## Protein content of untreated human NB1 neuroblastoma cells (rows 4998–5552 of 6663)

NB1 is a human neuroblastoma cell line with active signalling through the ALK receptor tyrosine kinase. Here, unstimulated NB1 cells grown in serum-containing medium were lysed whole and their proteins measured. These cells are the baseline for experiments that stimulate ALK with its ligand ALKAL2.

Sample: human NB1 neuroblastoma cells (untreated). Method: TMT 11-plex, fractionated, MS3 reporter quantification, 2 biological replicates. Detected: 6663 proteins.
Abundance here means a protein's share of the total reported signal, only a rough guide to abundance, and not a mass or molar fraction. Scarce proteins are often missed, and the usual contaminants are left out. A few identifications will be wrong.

rank	symbol	amount (ppm)
4998	MAP3K4	36
4999	PTS	36
5000	ACTR5	36
5001	GOLPH3L	36
5002	RRAGB	36
5003	KDSR	36
5004	NSUN5	36
5005	CLGN	36
5006	BICD1	36
5007	FAM234B	36
5008	PRMT7	36
5009	LYSMD1	36
5010	COMMD2	36
5011	YPEL5	36
5012	CDR2	36
5013	GALNT7	36
5014	SLC1A3	36
5015	PIP4P1	36
5016	PPEF1	36
5017	ZNF217	36
5018	PCDHB16	36
5019	KIF2B	36
5020	TTC9C	36
5021	RBM45	36
5022	TIMM21	36
5023	UBXN6	36
5024	CTDSPL	36
5025	KLHL11	36
5026	SAMSN1	36
5027	COG5	36
5028	THAP12	36
5029	NMT2	36
5030	RNPS1	36
5031	KIF13A	36
5032	FADD	36
5033	CARS2	36
5034	ADRA2A	36
5035	PARP2	36
5036	COA7	36
5037	FHIP2A	36
5038	PAK4	36
5039	HIVEP2	36
5040	RAP2B	36
5041	TRIAP1	36
5042	LRCH4	35
5043	SECISBP2L	35
5044	TRAPPC10	35
5045	SEMA3A	35
5046	MRPS11	35
5047	ARB2A	35
5048	GTF2H4	35
5049	ELMOD2	35
5050	MED22	35
5051	ABT1	35
5052	MRPS16	35
5053	TRIM3	35
5054	DOHH	35
5055	OSTM1	35
5056	FAM234A	35
5057	MTMR4	35
5058	ERCC6	35
5059	CEP135	35
5060	NCOA1	35
5061	NHP2	35
5062	ZZZ3	35
5063	SUMO2	35
5064	SAAL1	35
5065	FBXL16	35
5066	PDSS1	35
5067	BARGIN	35
5068	UBAP1	35
5069	DMXL1	35
5070	VPS54	35
5071	SLBP	35
5072	TTYH3	35
5073	RUSC2	35
5074	TDP2	35
5075	NEURL4	35
5076	SCD	35
5077	TSEN15	35
5078	UNC5A	35
5079	GALNT1	35
5080	SIPA1L3	35
5081	EMC8	35
5082	CFAP410	35
5083	CPLX2	34
5084	DNAJC21	34
5085	KNL1	34
5086	ZFPL1	34
5087	CHFR	34
5088	WNK2	34
5089	DLX5	34
5090	LRIF1	34
5091	NOVA1	34
5092	BRF1	34
5093	INTS14	34
5094	MRPS10	34
5095	PUS3	34
5096	DLX1	34
5097	KDM5A	34
5098	NUF2	34
5099	MIER1	34
5100	KIFAP3	34
5101	RTL8C	34
5102	PLPP6	34
5103	CBLL1	34
5104	TSC22D3	34
5105	CHD6	34
5106	BTF3L4	34
5107	SPC25	34
5108	NFATC1	34
5109	ZDHHC13	34
5110	RALA	34
5111	CHMP3	34
5112	POLR2M	34
5113	ITPRID2	34
5114	MED17	34
5115	METTL18	34
5116	THY1	34
5117	RETREG3	34
5118	TTC27	34
5119	AVL9	34
5120	RAB23	34
5121	ARPP19	34
5122	LTO1	34
5123	ATAD2B	34
5124	WASHC3	34
5125	CASZ1	34
5126	TSC22D1	34
5127	HECTD3	34
5128	PHLDA3	34
5129	LDB1	34
5130	PDZD11	34
5131	MIS18BP1	34
5132	EIF1AD	34
5133	BSDC1	34
5134	RAC3	34
5135	RNF169	34
5136	SHPRH	34
5137	HGH1	34
5138	TMEM131	34
5139	ARL14EP	34
5140	HYPK	33
5141	REXO4	33
5142	UNG	33
5143	B3GLCT	33
5144	AGT	33
5145	POMK	33
5146	PLA2G6	33
5147	HOXD11	33
5148	KAT8	33
5149	PPP2R5B	33
5150	CDK5RAP1	33
5151	WDR4	33
5152	SLC8A3	33
5153	DLG3	33
5154	NIN	33
5155	GPRASP2	33
5156	RIN1	33
5157	PPP3R1	33
5158	ACYP2	33
5159	TCEAL3	33
5160	MEA1	33
5161	DHX35	33
5162	MTMR14	33
5163	C8orf82	33
5164	IRF3	33
5165	LBH	33
5166	ATG13	33
5167	CARD19	33
5168	TNRC6A	33
5169	SNX18	33
5170	CLASRP	33
5171	POP4	33
5172	EMC4	33
5173	VMP1	33
5174	BCAR3	33
5175	BLTP3A	33
5176	RAD54L2	33
5177	PPP4R3B	33
5178	RMND5A	33
5179	CUL9	33
5180	SUPT7L	33
5181	SNRPD1	33
5182	DENND10P1	33
5183	OSBPL9	33
5184	SHARPIN	33
5185	ANKMY2	33
5186	MPHOSPH6	33
5187	NSMAF	33
5188	RER1	33
5189	CAPN1	33
5190	RDH13	33
5191	MED4	33
5192	NMI	33
5193	COX19	33
5194	KNSTRN	33
5195	TBC1D17	33
5196	BOLA1	33
5197	CCNDBP1	33
5198	PPP1R9A	33
5199	MMGT1	33
5200	HAUS5	33
5201	PPP2R2D	33
5202	SMPD3	33
5203	ALKAL2	33
5204	ANKRD11	33
5205	RBFOX2	33
5206	SLC23A2	33
5207	ZER1	33
5208	TCF3	33
5209	PHLDB3	33
5210	MDK	33
5211	SDC1	33
5212	RNF126	33
5213	PNO1	33
5214	MBOAT2	33
5215	TCEA2	33
5216	APC	33
5217	CHSY1	33
5218	GEMIN6	32
5219	ANKRD44	32
5220	TRIM11	32
5221	TMEM35A	32
5222	DLGAP2	32
5223	HSPBAP1	32
5224	ZC3HAV1L	32
5225	RC3H1	32
5226	DVL3	32
5227	TBL1X	32
5228	MAGOHB	32
5229	ARHGAP29	32
5230	ECT2	32
5231	POLG	32
5232	PIRT	32
5233	VPS72	32
5234	ADAT1	32
5235	SPRYD7	32
5236	AXIN1	32
5237	DNAJC5	32
5238	NHEJ1	32
5239	MRPL14	32
5240	NKIRAS2	32
5241	SLC10A4	32
5242	LYRM2	32
5243	LYPLAL1	32
5244	GGA2	32
5245	HSF1	32
5246	SYNJ2	32
5247	BRCC3	32
5248	NDUFB3	32
5249	TGFB1I1	32
5250	SNX11	32
5251	GINS1	32
5252	IGFBPL1	32
5253	ATG5	32
5254	STX17	32
5255	REXO2	32
5256	CDC45	32
5257	PLCL2	32
5258	KHK	32
5259	TUSC3	32
5260	PIMREG	32
5261	CBX2	32
5262	ERG28	32
5263	CDYL	32
5264	DGCR8	32
5265	LAGE3	32
5266	TPGS1	32
5267	MAN2A1	32
5268	CASP8AP2	32
5269	TRIM9	32
5270	AIFM2	32
5271	GRPEL2	32
5272	EXOSC3	32
5273	TXNL4A	32
5274	POLD1	32
5275	SCAMP2	32
5276	NIP7	31
5277	FUCA2	31
5278	RIC1	31
5279	FSTL1	31
5280	FAM168A	31
5281	MAP3K1	31
5282	MED25	31
5283	TMPPE	31
5284	PGK2	31
5285	BMPR2	31
5286	IFT56	31
5287	CMSS1	31
5288	SMG9	31
5289	ITGA7	31
5290	SEPSECS	31
5291	ZNF768	31
5292	TYW5	31
5293	ARL10	31
5294	SLC26A11	31
5295	SLC29A1	31
5296	EEF2K	31
5297	HERPUD1	31
5298	KAT5	31
5299	MTMR3	31
5300	DLX6	31
5301	COMMD5	31
5302	C3orf33	31
5303	GANC	31
5304	DLG4	31
5305	SERF2	31
5306	BLM	31
5307	KIAA0930	31
5308	MCRS1	31
5309	SPG11	31
5310	SENP1	31
5311	ZNF174	31
5312	IDI1	31
5313	AKT2	31
5314	TOE1	31
5315	ABCB8	31
5316	BEGAIN	31
5317	UVSSA	31
5318	ATAD5	31
5319	TATDN2	31
5320	GNPNAT1	31
5321	C11orf98	31
5322	EBF3	31
5323	CELF4	31
5324	NDC1	31
5325	CYGB	31
5326	RASSF8	31
5327	CBARP	31
5328	WBP4	31
5329	LZTR1	31
5330	ERCC1	30
5331	IER3IP1	30
5332	ACAA1	30
5333	MAF1	30
5334	HDAC3	30
5335	KCNT2	30
5336	PMM1	30
5337	TUBGCP6	30
5338	CEBPG	30
5339	ACTR8	30
5340	UXT	30
5341	SHC1	30
5342	PDE10A	30
5343	DDX11	30
5344	SIRT5	30
5345	LAMP5	30
5346	NDUFAF5	30
5347	SURF2	30
5348	ADGRE5	30
5349	METTL9	30
5350	CCPG1	30
5351	FCSK	30
5352	ECD	30
5353	PIH1D1	30
5354	MED28	30
5355	ATPAF1	30
5356	LENG8	30
5357	MKLN1	30
5358	SCARB1	30
5359	ADAM17	30
5360	APC2	30
5361	ANKZF1	30
5362	MNX1	30
5363	S100A11	30
5364	COL4A2	30
5365	DOP1B	30
5366	BLOC1S3	30
5367	TTN	30
5368	RPF1	30
5369	RPL37	30
5370	MAGED1	30
5371	MTMR2	30
5372	FDX1	30
5373	GPR161	30
5374	CERS1	30
5375	MBLAC1	30
5376	CD46	30
5377	PODXL2	30
5378	SLC2A14	30
5379	PHACTR4	30
5380	CISD1	30
5381	YIF1A	30
5382	ZNF22	30
5383	LTBP4	29
5384	STARD3	29
5385	CCDC85B	29
5386	UPF3B	29
5387	MAD2L1	29
5388	RAB22A	29
5389	MUL1	29
5390	UQCRQ	29
5391	GINS2	29
5392	CD59	29
5393	C15orf40	29
5394	RAB28	29
5395	BOLA3	29
5396	ABCD1	29
5397	EMC9	29
5398	NUDT16L1	29
5399	PDE7A	29
5400	VPS13B	29
5401	LRRC8C	29
5402	ZNF496	29
5403	SAC3D1	29
5404	TNFAIP8	29
5405	ISCA1	29
5406	AQP1	29
5407	SLC39A7	29
5408	WASHC2C	29
5409	CTIF	29
5410	REXO1	29
5411	KDELR1	29
5412	CARHSP1	29
5413	PAM	29
5414	PLSCR3	29
5415	CEP290	29
5416	HMMR	29
5417	ANKRD46	29
5418	ENDOG	29
5419	HDHD2	29
5420	EIF4EBP2	29
5421	ATXN7L1	29
5422	CAMLG	29
5423	SMAP1	29
5424	PIGU	29
5425	BCAS3	29
5426	GON7	29
5427	FIGNL1	29
5428	ERGIC2	29
5429	HLA-C	29
5430	SLC25A51	29
5431	EBAG9	29
5432	AMZ2	29
5433	TLCD3A	29
5434	DDX19A	29
5435	ZNF48	29
5436	SLX9	29
5437	C8orf76	29
5438	MNAT1	29
5439	SDHD	29
5440	SYNPO	29
5441	RPS27	28
5442	CCDC174	28
5443	NANP	28
5444	TSPAN15	28
5445	GRB10	28
5446	SMIM26	28
5447	ATG4B	28
5448	ATP8B2	28
5449	GPATCH2	28
5450	ITCH	28
5451	TEAD3	28
5452	SPRED2	28
5453	LIN9	28
5454	NUP42	28
5455	PDXK	28
5456	ANK1	28
5457	PHC1	28
5458	TPRKB	28
5459	PCBP4	28
5460	NOTCH3	28
5461	TMLHE	28
5462	KIF18B	28
5463	SPIN1	28
5464	CLSPN	28
5465	ACTBL2	28
5466	CHMP2B	28
5467	TDG	28
5468	ZNF281	28
5469	ZFYVE19	28
5470	LIPE	28
5471	ACYP1	28
5472	KLHL42	28
5473	NSL1	28
5474	ANKRD16	28
5475	NAV2	28
5476	ZNF536	28
5477	METAP1D	28
5478	CDK2AP1	28
5479	DAGLB	28
5480	CRADD	28
5481	SMARCD3	28
5482	CEP41	28
5483	MFGE8	28
5484	BORCS8	28
5485	CCDC138	28
5486	NSG2	28
5487	KDM6B	28
5488	TMEM41B	28
5489	RBM4	28
5490	KRAS	28
5491	FLCN	28
5492	PLXNA1	28
5493	BUD23	28
5494	MT-CYB	28
5495	RPL37A	27
5496	NCKIPSD	27
5497	CYBRD1	27
5498	TP53BP2	27
5499	FBXW8	27
5500	UMAD1	27
5501	USP13	27
5502	CGREF1	27
5503	NSG1	27
5504	SLC38A7	27
5505	OTUD5	27
5506	TSPYL1	27
5507	SRGAP3	27
5508	FAIM	27
5509	PDLIM4	27
5510	XRCC4	27
5511	PRPF18	27
5512	RIOK3	27
5513	MVB12B	27
5514	IBA57	27
5515	RGS19	27
5516	RPS27L	27
5517	COLGALT2	27
5518	MYO9A	27
5519	DOK1	27
5520	ZNF622	27
5521	TMEM164	27
5522	TADA1	27
5523	NBEAL1	27
5524	STARD7	27
5525	INPP5D	27
5526	TRIM47	27
5527	NCKAP5L	27
5528	LRRC14	27
5529	TRAPPC13	27
5530	NOL10	27
5531	VIP	27
5532	ARL2BP	27
5533	SORT1	27
5534	HIKESHI	27
5535	HRAS	27
5536	ALKBH7	27
5537	THUMPD2	27
5538	COMMD9	27
5539	AATF	27
5540	DCAF11	27
5541	PIN4	27
5542	LIMS3	27
5543	SLC25A44	27
5544	MRPL32	27
5545	TBPL1	27
5546	ABAT	27
5547	HCN3	27
5548	FBXO4	27
5549	DAZAP1	27
5550	MROH1	27
5551	HEG1	27
5552	PLEKHM3	26